## Herpes simplex virus 1 infection (MOI 5, 5 days) versus mock in human iPSC-derived neurons

Human KOLF2.1J induced pluripotent stem cells carrying a doxycycline-inducible NGN2 transgene were differentiated for 21 days into neurons. They were then exposed for two hours to herpes simplex virus 1 (strain F, grown in Vero cells) at a multiplicity of infection of 5, or to virus diluent alone, and harvested five days later. HSV-1 is a neurotropic alphaherpesvirus that expresses its genes in an immediate-early, early and late cascade and suppresses host protein synthesis during productive infection. Viral and human proteins were identified together against a combined human and viral sequence database.

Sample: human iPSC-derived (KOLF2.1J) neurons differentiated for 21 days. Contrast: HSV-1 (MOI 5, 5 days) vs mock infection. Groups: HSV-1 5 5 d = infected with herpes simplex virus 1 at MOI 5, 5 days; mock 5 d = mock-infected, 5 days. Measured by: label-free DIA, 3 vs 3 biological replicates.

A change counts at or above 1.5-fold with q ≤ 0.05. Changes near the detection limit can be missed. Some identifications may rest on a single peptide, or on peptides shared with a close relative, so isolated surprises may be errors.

Of 7261 proteins tested, 55 were higher and 60 lower in “HSV-1 5 5 d” than in “mock 5 d”.

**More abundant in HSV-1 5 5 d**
gene	protein	matched species	factor
gI	Envelope glycoprotein I	Human herpesvirus 1	41x
UL16	Cytoplasmic envelopment protein 2	Human herpesvirus 1	38x
UL47	Tegument protein UL47	Human herpesvirus 1	34x
TK	Thymidine kinase	Human herpesvirus 1	34x
US11	Accessory factor US11	Human herpesvirus 1	33x
UL21	Tegument protein UL21	Human herpesvirus 1	32x
ICP0	E3 ubiquitin-protein ligase ICP0	Human herpesvirus 1	30x
NEC1	Nuclear egress protein 1	Human herpesvirus 1	30x
UL32	Packaging protein UL32	Human herpesvirus 1	30x
MCP	Major capsid protein	Human herpesvirus 1	30x
UL36	Large tegument protein deneddylase	Human herpesvirus 1	28x
TRX1	Triplex capsid protein 1	Human herpesvirus 1	28x
US2	Protein US2	Human herpesvirus 1	27x
UL52	DNA primase	Human herpesvirus 1	27x
TRX2	Triplex capsid protein 2	Human herpesvirus 1	27x
CVC2	Capsid vertex component 2	Human herpesvirus 1	27x
UL42	DNA polymerase processivity factor	Human herpesvirus 1	27x
gM	Envelope glycoprotein M	Human herpesvirus 1	27x
CVC1	Capsid vertex component 1	Human herpesvirus 1	25x
DUT	Deoxyuridine 5'-triphosphate nucleotidohydrolase	Human herpesvirus 1	25x
UL46	Tegument protein UL46	Human herpesvirus 1	25x
UL26	Capsid scaffolding protein	Human herpesvirus 1	25x
gC	Envelope glycoprotein C	Human herpesvirus 1	22x
UL12	Alkaline nuclease	Human herpesvirus 1	22x
UL49	Tegument protein VP22	Human herpesvirus 1	21x
DBP	Major DNA-binding protein	Human herpesvirus 1	21x
UL48	Tegument protein VP16	Human herpesvirus 1	21x
UL37	Inner tegument protein	Human herpesvirus 1	21x
gB	Envelope glycoprotein B	Human herpesvirus 1	20x
UL9	Replication origin-binding protein	Human herpesvirus 1	20x
RIR1	Ribonucleoside-diphosphate reductase large subunit	Human herpesvirus 1	20x
ICP22	Transcriptional regulator ICP22	Human herpesvirus 1	20x
UL41	Virion host shutoff protein	Human herpesvirus 1	19x
RIR2	Ribonucleoside-diphosphate reductase small subunit	Human herpesvirus 1	19x
ORF28	DNA polymerase catalytic subunit	Human herpesvirus 1	19x
UL2	Uracil-DNA glycosylase	Human herpesvirus 1	19x
ICP4	Major viral transcription factor ICP4	Human herpesvirus 1	18x
H2AC4/H2AC6/H2AC25	Histone H2A type 1-B/E	Homo sapiens	17x
NEC2	Nuclear egress protein 2	Human herpesvirus 1	17x
UL54	mRNA export factor	Human herpesvirus 1	17x
gD	Envelope glycoprotein D	Human herpesvirus 1	17x
UL51	Tegument protein UL51	Human herpesvirus 1	17x
gE	Envelope glycoprotein E	Human herpesvirus 1	16x
gL	Envelope glycoprotein L	Human herpesvirus 1	16x
UL45	Envelope protein UL45	Human herpesvirus 1	16x
UL14	Tegument protein UL14	Human herpesvirus 1	15x
gH	Envelope glycoprotein H	Human herpesvirus 1	15x
US3	Serine/threonine-protein kinase US3	Human herpesvirus 1	15x
UL56	Protein UL56	Human herpesvirus 1	12x
US10	Virion protein US10	Human herpesvirus 1	11x
US9	Envelope protein US9	Human herpesvirus 1	8.8x
BDNF	Neurotrophic factor BDNF precursor form	Homo sapiens	4.3x
SGTA	Small glutamine-rich tetratricopeptide repeat-containing protein alpha	Homo sapiens	2x
EXOSC6	Exosome complex component MTR3	Homo sapiens	1.8x
SRSF6	Serine/arginine-rich splicing factor 6	Homo sapiens	1.7x

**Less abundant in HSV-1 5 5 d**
symbol	protein name	factor
FAU	Ubiquitin-like FUBI-ribosomal protein eS30 fusion protein	9.1x
RPS29	Small ribosomal subunit protein uS14	6.3x
MAP6	Microtubule-associated protein 6	5.3x
CDH4	Cadherin-4	5x
WIPF2	WAS/WASL-interacting protein family member 2	4.6x
SCN1A	Sodium channel protein type 1 subunit alpha	3.7x
CRACD	Capping protein-inhibiting regulator of actin dynamics	3.5x
CDH2	Cadherin-2	3.5x
RPS28	Small ribosomal subunit protein eS28	3.2x
PRR36	Proline-rich protein 36	3.2x
PRRC2C	Protein PRRC2C	3.2x
ASTN1	Astrotactin-1	3.1x
TFAM	Transcription factor A, mitochondrial	3x
EPAS1	Endothelial PAS domain-containing protein 1	3x
LRRC4B	Leucine-rich repeat-containing protein 4B	3x
SH3KBP1	SH3 domain-containing kinase-binding protein 1	2.9x
GPRIN1	G protein-regulated inducer of neurite outgrowth 1	2.9x
CNTNAP2	Contactin-associated protein-like 2	2.9x
CCDC43	Coiled-coil domain-containing protein 43	2.8x
SNPH	Syntaphilin	2.7x
DTX3	Probable E3 ubiquitin-protein ligase DTX3	2.7x
KIF1A	Kinesin-like protein KIF1A	2.6x
CTSB	Cathepsin B	2.6x
NECTIN1	Nectin-1	2.5x
NEO1	Neogenin	2.5x
MAPRE1	Microtubule-associated protein RP/EB family member 1	2.5x
TMEM132E	Transmembrane protein 132E	2.5x
AK5	Adenylate kinase isoenzyme 5	2.5x
JPT2	Jupiter microtubule associated homolog 2	2.4x
DNAJC9	DnaJ homolog subfamily C member 9	2.4x
MRPL40	Large ribosomal subunit protein mL40	2.4x
CEP170	Centrosomal protein of 170 kDa	2.4x
MRPL54	Large ribosomal subunit protein mL54	2.3x
MAP4	Microtubule-associated protein 4	2.3x
RPS21	Small ribosomal subunit protein eS21	2.3x
NRXN1	Neurexin-1	2.2x
GGA1	ADP-ribosylation factor-binding protein GGA1	2.2x
DAPK1	Death-associated protein kinase 1	2.2x
ASNS	Asparagine synthetase [glutamine-hydrolyzing]	2.2x
FAM117B	Protein FAM117B	2.2x
SPTBN4	Spectrin beta chain, non-erythrocytic 4	2.2x
RPS19	Small ribosomal subunit protein eS19	2.2x
STMN2	Stathmin-2	2.2x
TRIM67/TRIM9	Tripartite motif-containing protein 67	2.1x
PPT1	Palmitoyl-protein thioesterase 1	2.1x
MRPL55	Large ribosomal subunit protein mL55	2.1x
EIF1B/EIF1	Eukaryotic translation initiation factor 1b	2x
CTIF	CBP80/20-dependent translation initiation factor	2x
SHANK2	SH3 and multiple ankyrin repeat domains protein 2	2x
NES	Nestin	2x
RPL26/RPL26L1	Large ribosomal subunit protein uL24	2x
PREPL	Prolyl endopeptidase-like	1.9x
KTN1	Kinectin	1.8x
KIF5A	Kinesin heavy chain isoform 5A	1.8x
PLCL1	Inactive phospholipase C-like protein 1	1.8x
CYGB	Cytoglobin	1.8x
PGM2L1	Glucose 1,6-bisphosphate synthase	1.8x
RPL23A	Large ribosomal subunit protein uL23	1.8x
IK	Protein Red	1.8x
NRXN2	Neurexin-2	1.7x

The increases are almost entirely HSV-1 proteins from every stage of the replication cycle: the immediate-early ligase ICP0, early replication factors such as thymidine kinase, UL42, DNA primase and the major DNA-binding protein, and late capsid, tegument and envelope glycoprotein components. Their very large folds mostly reflect near-background signal in mock cells, not a measured ratio between two real amounts. Among host proteins, the small ribosomal subunit proteins eS30 (FAU), uS14 and eS28 decrease, as do many neuronal proteins, including N-cadherin, cadherin-4, the sodium channel SCN1A, neurexin-1, KIF1A and stathmin-2.